# Sus scrofa Cathepsin S (CTSS)

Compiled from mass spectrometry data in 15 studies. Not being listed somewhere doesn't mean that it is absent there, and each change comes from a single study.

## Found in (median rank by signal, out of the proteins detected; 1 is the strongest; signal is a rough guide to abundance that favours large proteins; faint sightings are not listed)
lung — rank 500 of 6100 (1 study)
peripheral blood mononuclear cells — rank 380 of 2800 (1 study)
lung — rank 490 of 4600 (1 study)
airway leukocytes — rank 490 of 2400 (1 study)
distal colon — rank 730 of 3200 (1 study)
lung upper lobe — rank 800 of 2900 (1 study)
lung lower lobe — rank 840 of 3200 (1 study)
blood plasma — rank 560 of 1000 (1 study)
stomach fundus — rank 1000 of 2400 (1 study)
ileum — rank 1200 of 3300 (1 study)
liver — rank 1400 of 3700 (2 studies, 1200 to 1700)
proximal colon — rank 1700 of 3500 (1 study)
kidney — rank 1700 of 3300 (1 study)
endometrium — rank 2400 of 5100 (1 study)
pancreas — rank 3300 of 6500 (2 studies, 3100 to 3500)
pituitary gland — rank 3900 of 6400 (1 study)
right atrium — rank 3600 of 5200 (1 study)